cldnk – Claudin, Danio rerio

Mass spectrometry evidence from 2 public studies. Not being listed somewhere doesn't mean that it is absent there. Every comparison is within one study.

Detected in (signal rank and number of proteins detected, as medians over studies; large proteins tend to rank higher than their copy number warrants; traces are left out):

• medulla oblongata; #78 of 580 (1 study)
• tectum and habenula; #320 of 720 (1 study)

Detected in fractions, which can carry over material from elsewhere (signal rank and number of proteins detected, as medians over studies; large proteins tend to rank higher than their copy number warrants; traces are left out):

• brain, myelin; #25 of 480 (1 study)